Ribonuclease P protein subunit p25-like protein (RPP25L), Homo sapiens

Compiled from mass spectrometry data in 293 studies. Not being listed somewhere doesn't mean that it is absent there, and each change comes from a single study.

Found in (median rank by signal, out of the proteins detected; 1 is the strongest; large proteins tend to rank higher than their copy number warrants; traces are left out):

- COR-L24 cells; rank 940 of 8500 (1 study)
- IMR-90 cells; rank 1200 of 7500 (1 study)
- KYSE-270 cells; rank 1300 of 8300 (1 study)
- KM12 cells; rank 1300 of 6700 (1 study)
- QBI-293 cells; rank 1400 of 7000 (1 study)
- SCC-25 cells; rank 980 of 3300 (1 study)
- glioma stem cells; rank 1500 of 7000 (1 study)
- LS174T cells; rank 1400 of 6000 (1 study)
- hESC-derived organoids; rank 1800 of 7200 (1 study)
- OV81.2 cells; rank 1900 of 7200 (1 study)
- Flp-In 293 cells; rank 2000 of 7700 (1 study)
- HSC-6 cells; rank 1300 of 3200 (1 study)
- lymphoma cell lines; rank 2300 of 9100 (1 study)
- OV231 cells; rank 2300 of 7200 (1 study)
- K029A cells; rank 2200 of 6600 (1 study)
- neural progenitor cells; rank 2300 of 7500 (2 studies, 2200 to 2400)
- Ramos cells; rank 2100 of 5700 (2 studies, 1300 to 2900)
- epidermis of skin equivalent; rank 1700 of 3700 (1 study)
- pelvis bone marrow; rank 2200 of 5500 (1 study)
- GSC456 glioblastoma stem cells; rank 2500 of 7000 (1 study)
- H441 cells; rank 2700 of 7700 (2 studies, 2400 to 3000)
- HEK293 Flp-In cells; rank 2900 of 8400 (1 study)
- Merkel cell carcinoma xenograft tumor (Homo sapiens with Mus musculus); rank 3300 of 11000 (1 study)
- medulloblastoma; rank 2900 of 8200 (1 study)
- medulloblastoma tumor; rank 3000 of 8300 (1 study)
- AML cells; rank 2700 of 6600 (1 study)
- BLM cells; rank 3000 of 7700 (1 study)
- T-REx-293 cells; rank 2800 of 7100 (2 studies, 2300 to 3300)
- EBC-1 cells; rank 2900 of 7100 (1 study)
- HEK293T cells; rank 2800 of 6400 (19 studies, middle half 2300 to 3600)
- SUM159PT cells; rank 2900 of 6400 (2 studies, 2400 to 3300)
- BT-474 cells; rank 2800 of 6100 (3 studies, 2500 to 4000)
- cultured breast cell line; rank 3000 of 6900 (1 study)
- aortic smooth muscle cells; rank 2600 of 5300 (1 study)
- induced hepatocytes; rank 2800 of 5900 (1 study)
- 22Rv1 cells; rank 2600 of 5100 (2 studies, 2000 to 3200)
- CD4+ T cells; rank 3200 of 7700 (1 study)
- MV4-11 cells; rank 3300 of 8100 (2 studies, 3100 to 3600)
- trophectoderm-like cells; rank 3400 of 8600 (1 study)
- glioblastoma cells; rank 3100 of 6900 (2 studies, 2100 to 4100)
- DU145 cells; rank 2900 of 6200 (2 studies, 2200 to 3600)
- SU.86.86 cells; rank 3300 of 7900 (1 study)
- SW1463 cells; rank 3500 of 8600 (1 study)
- OVCAR-3 cells; rank 3500 of 8700 (2 studies, 2100 to 5000)
- MIA PaCa-2 cells; rank 3100 of 6800 (3 studies, 3100 to 4100)
- NCI-H1975 cells; rank 3400 of 7900 (1 study)
- tumor pericytes; rank 2900 of 5600 (1 study)
- prostate cancer cells; rank 3500 of 8400 (2 studies, 2200 to 4800)
- skin fibroblasts; rank 3300 of 7300 (2 studies, 2500 to 4100)
- MEG-01 cells; rank 3300 of 7400 (1 study)
- SaOS-2 cells; rank 2800 of 5400 (2 studies, 1700 to 3900)
- jejunal enteroids; rank 3200 of 6700 (1 study)
- SQ20B cells; rank 2200 of 3200 (1 study)
- DLD-1 cells; rank 3400 of 7800 (4 studies, 1600 to 4000)
- HEK293 cells; rank 3300 of 7200 (22 studies, middle half 2400 to 3900)
- MCF7 cells; rank 3400 of 7800 (9 studies, middle half 2900 to 4200)
- VL-17A cells; rank 3100 of 6100 (1 study)
- vertebra bone marrow; rank 2900 of 5400 (1 study)
- skin tumor; rank 3200 of 6500 (1 study)
- MD55A3 cells; rank 3500 of 7700 (1 study)
- H1299 cells; rank 3500 of 7500 (2 studies, 1900 to 5100)
- N/TERT-1 keratinocytes; rank 3400 of 6900 (1 study)
- MM.1S cells; rank 3200 of 6100 (2 studies)
- LNCaP cells; rank 3300 of 6400 (4 studies, 1900 to 4400)
- cancer cell lines; rank 3500 of 7300 (1 study)
- KM12C cells; rank 3400 of 6800 (1 study)
- limbal epithelial stem cells; rank 2600 of 4100 (1 study)
- skin organoid epidermis; rank 3400 of 7100 (1 study)
- LPS141 cells; rank 3700 of 8200 (1 study)
- SK-MEL-147 cells; rank 3700 of 8000 (1 study)
- SW480 cells; rank 3700 of 8000 (2 studies, 3600 to 3800)
- NCI-H2030 cells; rank 3700 of 7900 (1 study)
- Jurkat cells; rank 3600 of 7500 (7 studies, 2200 to 4700)
- BT-549 cells; rank 2900 of 4800 (1 study)
- THP-1 cells; rank 3400 of 6300 (2 studies, 3200 to 3500)
- U2OS cells; rank 3700 of 7500 (8 studies, middle half 3300 to 4300)
- SH-SY5Y cells; rank 4000 of 9000 (2 studies, 3400 to 4600)
- AC16 cells; rank 3400 of 6500 (2 studies)
- Panc-1 cells; rank 3800 of 7800 (3 studies, 2100 to 4600)
- umbilical vein endothelial cells; rank 3400 of 6500 (1 study)
- SK-MEL-2 cells; rank 3900 of 8000 (1 study)
- EA.hy926 cells; rank 3900 of 7900 (2 studies)
- K562 cells; rank 3600 of 7000 (9 studies, middle half 3500 to 3800)
- NCI-H23 cells; rank 3400 of 6100 (2 studies, 2200 to 4700)
- D283 Med cells; rank 4300 of 9600 (1 study)
- U-87 MG cells; rank 3900 of 7900 (2 studies, 3600 to 4300)
- melanoma cells; rank 3800 of 7400 (1 study)
- lung adenocarcinoma cells; rank 3700 of 7100 (2 studies, 2600 to 4900)
- hTERT RPE-1 cells; rank 4000 of 7800 (2 studies, 3000 to 4900)
- BJ-5ta cells; rank 3600 of 6400 (1 study)
- H4 cells; rank 3200 of 5100 (1 study)
- primary hepatocytes; rank 3300 of 5400 (2 studies, 3200 to 3400)
- hepatocytes; rank 3000 of 4500 (1 study)
- A431 cells; rank 4100 of 7900 (1 study)
- A549 cells (Homo sapiens with Influenza A virus); rank 3400 of 5600 (1 study)
- PEO1 cells; rank 3700 of 6300 (1 study)
- HMy2.C1R cells; rank 4100 of 7700 (1 study)
- HT-29 cells; rank 4500 of 9100 (3 studies, 2400 to 4600)
- induced pluripotent stem cells; rank 4100 of 7700 (8 studies, middle half 3400 to 4600)
- A549 cells; rank 3900 of 6800 (12 studies, middle half 3100 to 4600)
- neural stem cells; rank 4300 of 8400 (2 studies, 4000 to 4600)
- OE33 cells; rank 3500 of 5500 (1 study)
- HepG2 cells; rank 4200 of 7800 (11 studies, middle half 2800 to 4200)
- NCI-H292 cells; rank 3600 of 6000 (1 study)
- HCT116 cells; rank 3900 of 6700 (13 studies, middle half 3400 to 4200)
- OPM-2 cells; rank 4300 of 8100 (1 study)
- T47D cells; rank 3500 of 5300 (2 studies, 3300 to 3700)
- HAP1 cells; rank 4000 of 7100 (7 studies, 1700 to 5100)
- HEL cells; rank 3600 of 5500 (1 study)
- pericytes (Homo sapiens with Severe acute respiratory syndrome coronavirus 2); rank 3900 of 6500 (1 study)
- fibroblasts; rank 4200 of 7600 (1 study)
- intestinal organoid monolayers (Homo sapiens with microbial community); rank 3900 of 6300 (1 study)
- A2780 cells; rank 4300 of 7600 (2 studies, 4100 to 4400)
- astrocytes (Homo sapiens with Human immunodeficiency virus 1 with Severe acute respiratory syndrome coronavirus 2); rank 3700 of 5600 (1 study)
- TEX cells; rank 4100 of 6800 (1 study)
- H460 cells; rank 4000 of 6500 (1 study)
- ovarian tumor; rank 4700 of 8900 (1 study)
- pericytes (Homo sapiens with Human immunodeficiency virus 1 with Severe acute respiratory syndrome coronavirus 2); rank 4000 of 6500 (1 study)
- RC-K8 cells; rank 4400 of 7800 (1 study)
- mesenchymal stem cells; rank 4200 of 7200 (2 studies, 3900 to 4600)
- UM-UC-3 cells; rank 3600 of 5200 (1 study)
- KM12SM cells; rank 4100 of 6700 (1 study)
- Huh7 cells; rank 4600 of 8200 (5 studies, 3600 to 6600)
- LNCaP AI cells; rank 4200 of 6700 (1 study)
- BE(2)-C cells; rank 4400 of 7400 (1 study)
- LM2 cells; rank 4300 of 7100 (1 study)
- A549 cells (Homo sapiens with Influenza B virus); rank 3700 of 5300 (1 study)
- 293T cells; rank 4400 of 7600 (1 study)
- OECM-1 cells; rank 4200 of 6700 (1 study)
- PC-3 cells; rank 4500 of 7500 (4 studies, 2900 to 5200)
- MDA-MB-231 cells; rank 3900 of 5700 (5 studies, 2300 to 5200)
- HaCaT cells; rank 4900 of 9000 (2 studies, 4700 to 5100)
- 293T cells (Homo sapiens with Severe acute respiratory syndrome coronavirus 2); rank 4500 of 7600 (1 study)
- A549 cells (Homo sapiens with Simian adenovirus Y25 with Severe acute respiratory syndrome coronavirus 2); rank 4100 of 6400 (1 study)
- head and neck squamous cell carcinoma tumor; rank 5000 of 9200 (1 study)
- astrocytes (Homo sapiens with Severe acute respiratory syndrome coronavirus 2); rank 3900 of 5600 (1 study)
- LP-1 cells; rank 4700 of 8100 (1 study)
- MDA-MB-468 cells; rank 5400 of 11000 (1 study)
- A375 cells; rank 4700 of 8100 (3 studies, 4100 to 5100)
- endothelial colony forming cells; rank 4800 of 8300 (1 study)
- iPSC-derived cardiomyocytes; rank 5500 of 11000 (1 study)
- HUVEC-CS cells; rank 4100 of 5900 (1 study)
- pericytes; rank 4300 of 6500 (1 study)
- Huh7 cells (Homo sapiens with Severe acute respiratory syndrome coronavirus 2); rank 4600 of 7600 (1 study)
- RKO cells; rank 4500 of 7300 (3 studies, 4500 to 4600)
- HUVEC; rank 4700 of 7700 (2 studies, 4200 to 5200)
- MCF10A cells; rank 4600 of 7400 (3 studies, 3800 to 4700)
- ARPE-19 cells; rank 4900 of 8300 (1 study)
- colorectal cancer organoids; rank 4300 of 6400 (1 study)
- SW620 cells; rank 4400 of 6700 (2 studies, 4300 to 4600)
- A549-hACE2 cells; rank 4500 of 6700 (1 study)
- A549-hACE2 cells (Homo sapiens with Severe acute respiratory syndrome coronavirus 2); rank 4500 of 6700 (1 study)
- JJN-3 cells; rank 5100 of 8400 (1 study)
- MCF7 and T47D cells; rank 4800 of 7400 (1 study)
- iPSC-derived endothelial cells; rank 4600 of 6700 (1 study)
- GAMG cells; rank 4900 of 7400 (1 study)
- LS180 cells; rank 5900 of 11000 (1 study)
- iPSC-derived dopaminergic neurons; rank 5400 of 8800 (1 study)
- embryonic stem cells; rank 5200 of 8100 (4 studies, 4100 to 6100)
- cultured cancer cells; rank 5400 of 8300 (1 study)
- PSN1 cells; rank 5600 of 8900 (1 study)
- OCI-Ly1 cells; rank 5300 of 7900 (1 study)
- colon organoids; rank 5200 of 7500 (1 study)
- NCI-H929 cells; rank 5500 of 8500 (1 study)
- HT-1080 cells; rank 5500 of 8200 (3 studies, 2900 to 5500)
- lung; rank 6000 of 9800 (2 studies, 5700 to 6300)
- embryoid bodies; rank 5900 of 9500 (1 study)
- SNU-C5 cells; rank 5400 of 8000 (1 study)
- SNU-C5 cells (Homo sapiens with Escherichia coli); rank 6000 of 9100 (1 study)
- iPSC-derived macrophages; rank 6100 of 9100 (1 study)
- kidney tubular epithelial cells; rank 6300 of 9200 (1 study)
- 1321N1 cells; rank 7200 of 11000 (1 study)
- SK-MEL-28 cells; rank 7400 of 11000 (1 study)

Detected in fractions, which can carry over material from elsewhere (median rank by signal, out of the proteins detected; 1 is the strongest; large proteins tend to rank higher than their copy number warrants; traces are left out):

- HEK293F cells, nucleus; rank 1400 of 5100 (1 study)
- IMR-90 cells, soluble fraction; rank 2100 of 7100 (1 study)

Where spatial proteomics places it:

- nucleus; U2OS cells, NCI-H1568 cells, NCI-H1975 cells, NCI-H2009 cells, CFBE41o- cells
- high-density nucleosol, including ribosome; HCC827 cells, MCF7 cells, NCI-H322 cells, U251 cells

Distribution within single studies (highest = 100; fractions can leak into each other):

- prostate cancer cell lines 100, endometrium cancer cell lines 80, urinary tract cancer cells 78, central nervous system cancer cell lines 76, down to autonomic ganglia cancer cell lines 40
- COR-L24 cells 100, KYSE-270 cells 72, SU.86.86 cells 16
- HEK293T cells 100, Jurkat cells 66, CAL-33 cells 41, SK-N-AS cells 25
- HepG2 cells 100, PLC/PRF/5 cells 90, Hep3B cells 80, HuH-6 cells 80, down to Huh7 cells 48
- HepG2 cells 100, PLC/PRF/5 cells 90, Hep3B cells 80, Huh-6 cells 80, down to Huh7 cells 48

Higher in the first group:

- 22Rv1 prostate cancer cells vs benign RWPE-1 cells, both in MEM — human 22Rv1 prostate cancer cells vs human RWPE-1 benign prostate epithelial cells — 2.4x (n=3)
- HIV-1 and SARS-CoV-2 co-infection vs mock — primary human brain astrocytes cultured from healthy cortical tissue — 1.3x (n=3)
- EBV infection (2 days) vs uninfected — primary B cells isolated from human peripheral blood and cultured — 1.6x (n=3)
- EBV infection (4 days) vs uninfected — primary B cells isolated from human peripheral blood and cultured — 2.1x (n=3)
- EBV infection (7 days) vs uninfected — primary B cells isolated from human peripheral blood and cultured — 1.9x (n=3)
- EBV infection (14 days) vs uninfected — primary B cells isolated from human peripheral blood and cultured — 1.5x (n=3)
- ML-792 (SUMOi) vs DMSO, 24 h after induction — chromatin fraction of human BLaER1 cells — 2x (n=3)
- ancestral SARS-CoV-2 (7 days) vs not infected — human Calu-3 lung adenocarcinoma cells — 1.4x (n=3)
- alpha variant SARS-CoV-2 (7 days) vs not infected — human Calu-3 lung adenocarcinoma cells — 1.4x (n=3)
- rosiglitazone vs solvent control — adipocytes differentiated in culture from stromal vascular fraction cells of human subcutaneous adipose tissue — 1.6x (n=7)
- TGFB1 (10 ng/mL, 48 h) vs untreated — human HCCLM3 hepatocellular carcinoma cells — 2.2x (n=3)
- E326K GCase overexpression vs empty vector — human Flp-In T-REx HEK293 cells inducibly expressing V5-FLAG-tagged GCase or empty vector — 1.4x (n=2)
- ATP5MG-tFT expression vs no fusion protein — human HEK293 Flp-In T-REx cells — quantified only in ATP5MG-tFT (n=4)
- 10 µM DUBTAC A1 (48 h) vs DMSO — human Huh7 cells — 1.5x (n=3)
- LNCaP prostate cancer cells vs benign RWPE-1 cells, both in MEM — human LNCaP prostate cancer cells vs human RWPE-1 benign prostate epithelial cells — 4.1x (n=3)
- stimulation (anti-CD3/CD28, IL-12, IL-18, 18 h) vs IL-2 only — IL-2 expanded human MAIT cells isolated from blood and cultured — 1.6x (n=4)
- long-term estrogen-deprived (LTED) vs parental, both serum-starved and unstimulated — human MCF7 breast cancer cells — 1.5x (n=3)
- PC3 prostate cancer cells vs benign RWPE-1 cells, both in MEM — human PC3 prostate cancer cells vs human RWPE-1 benign prostate epithelial cells — 1.8x (n=3)

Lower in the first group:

- PeS-9 (4 µM, 48 h) vs DMSO vehicle — human 22Rv1 prostate cancer cells — 1.7x (n=3)
- polychromatophilic stage vs late basophilic stage — FACS-sorted erythroid cells from in vitro differentiation of human CD34+ hematopoietic stem and progenitor cells — 1.6x (n=4)
- 5 µM FRB44 vs untreated — patient-derived GNS166 glioma stem cells cultured as adherent neural stem cell cultures — 2x (n=4)
- BI03058451 (1 µM, 24 h) vs DMSO — human HEK293 cells — 1.3x (n=3)
- cycloheximide (100 µg/ml, 24 h) vs DMSO — human HEK293 cells — 1.3x (n=3)
- CC-885 (1 µM, 24 h) vs DMSO — human HEK293 cells — 1.4x (n=3)
- chronic heat stress 39 °C for 1 day vs 37 °C, Hsp90α knockout — human HEK293T cells — 1.8x (n=3)
- chronic heat stress 39 °C for 4 days vs 37 °C, Hsp90α knockout — human HEK293T cells — 1.8x (n=3)
- chronic heat stress 39 °C for 1 day vs 37 °C, Hsp90β knockout — human HEK293T cells — 1.8x (n=3)
- chronic heat stress 39 °C for 4 days vs 37 °C, Hsp90β knockout — human HEK293T cells — 1.9x (n=3)
- DMAC1 knockout vs wild type — human HEK293T cells — 2.5x (n=3)
- Torin2 (24 h) vs DMSO — human HMC3 microglial cells — 1.8x (n=3)
- day 4 vs day 0 of neuronal differentiation — H9 human embryonic stem cells differentiating into induced neurons by NGN2 induction — 1.4x (n=2)
- day 6 vs day 0 of neuronal differentiation — H9 human embryonic stem cells differentiating into induced neurons by NGN2 induction — 1.4x (n=2)
- day 8 vs day 0 of neuronal differentiation — H9 human embryonic stem cells differentiating into induced neurons by NGN2 induction — 1.6x (n=2)
- day 10 vs day 0 of neuronal differentiation — H9 human embryonic stem cells differentiating into induced neurons by NGN2 induction — 1.6x (n=2)
- day 12 vs day 0 of neuronal differentiation — H9 human embryonic stem cells differentiating into induced neurons by NGN2 induction — 1.5x (n=2)
- day 7 of neuronal induction vs undifferentiated iPSCs — human iPSC-derived cells carrying doxycycline-inducible NGN2, cultured feeder-free — 2.3x (n=3)
- day 14 of neuronal induction vs undifferentiated iPSCs — human iPSC-derived cells carrying doxycycline-inducible NGN2, cultured feeder-free — 2.3x (n=3)
- day 60 vs day 5 of maturation, cTnC D65A mutant — human iPSC-derived cardiomyocytes — 6.1x (n=3)
- day 17 of differentiation vs day 0 — human induced pluripotent stem cells differentiated into keratinocytes in culture — 3.4x (n=5)
- chronic BRAF-inhibitor resistant vs parental, both DMSO-treated — human K029A melanoma cells — 1.6x (n=3)
- wheldone (1 µM, 24 h) vs DMSO — human OV231 ovarian cancer cells — 1.7x (n=3)
- RMC-7977 (168 h) vs DMSO — human PANC-1 pancreatic cancer cells — 1.6x (n=3)
- 5 uM brequinar (24 h) vs DMSO — human PaTu-8988T pancreatic cancer cells — 1.5x (n=3)
- day 3 vs day 0 of neuronal induction, 2D culture — human ReNcell neural stem cells differentiated into neurons — 1.3x (n=2)
- day 8 vs day 0 of neuronal induction, 2D culture — human ReNcell neural stem cells differentiated into neurons — 1.8x (n=2)
- day 18 vs day 0 of neuronal induction, 2D culture — human ReNcell neural stem cells differentiated into neurons — 2.1x (n=2)
- day 3 vs day 0 of neuronal induction, 3D culture — human ReNcell neural stem cells differentiated into neurons — 1.4x (n=2); this study has 2 more such comparisons
- differentiation for 10 days vs undifferentiated, wild type — human SH-SY5Y neuroblastoma cells — 1.6x (n=3)
- 500 nM decitabine vs untreated — human SKOV3-IP1 ovarian cancer cells — quantified only in control (n=3)
- hypoxia vs normoxia, both at pH 7.4 — human SW1222 colorectal cancer cells — 2x (n=3)
- hypoxia vs normoxia, both at pH 6.4 — human SW1222 colorectal cancer cells — 2.2x (n=3)
- MVA infection (12 h) vs mock-infected (12 h) — PMA-differentiated human THP-1 macrophages — 1.5x (n=2)
- 2% DMSO vs N2B27 medium without DMSO — human naive pluripotent stem cells differentiated in 2D culture toward trophectoderm — 1.6x
- prostratin vs untreated — human U1 promonocytic cells latently infected with HIV-1 — 1.5x (n=3)
- DON plus prostratin vs untreated — human U1 promonocytic cells latently infected with HIV-1 — 1.4x (n=3)

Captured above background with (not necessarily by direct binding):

- anti-IGF2BP3 pull-down vs control IgG, tunicamycin — anti-IGF2BP3 or control IgG immunoprecipitates from human HCT116 cells — quantified only in IGF2BP3 tunicamycin (n=3)
- nsp1-BioID2 pull-down vs BioID2-HA control pull-down — streptavidin pull-downs of biotinylated proteins from human HEK293 cells expressing BioID2 fusions — quantified only in nsp1-BioID2 (n=2)
- AMP-Rlig1 pull-down vs bead control, menadione-treated cells — pull-downs with recombinant AMP-Rlig1 from lysates of human HEK293 Rlig1-knockout cells vs pull-downs with beads alone from lysates of human HEK293 Rlig1-knockout cells — 7.2x (n=3)
- K57A-Rlig1 pull-down vs bead control, menadione-treated cells — pull-downs with recombinant K57A-Rlig1 from lysates of human HEK293 Rlig1-knockout cells vs pull-downs with beads alone from lysates of human HEK293 Rlig1-knockout cells — 3.4x (n=3)
- GlcNAz labeling vs no GlcNAz — GlcNAz click-chemistry pull-downs from human HEK293T cells — 7.6x (n=3)
- FLAG-TTC30A pull-down vs untagged Cas9 control pull-down — anti-FLAG pull-downs from human HEK293T cells — quantified only in FLAG-TTC30A (n=6)
- Flag-YTHDC1 pull-down vs empty vector pull-down — anti-FLAG pull-downs from human HEK293T cells — 4.2x (n=3)

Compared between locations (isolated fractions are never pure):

- nucleus vs cytoplasm in mock-infected cells — Homo sapiens cultured cells — 11x higher (n=4)
- nuclear fraction vs cytoplasmic fraction — Homo sapiens HEK293F cells — 2.6x higher (n=4)
- HepG2 cells vs PH5CH hepatocytes — Homo sapiens — 1.6x higher (n=3)
- SCC-25 cells vs HSC-6 cells — Homo sapiens — 1.7x higher (n=3)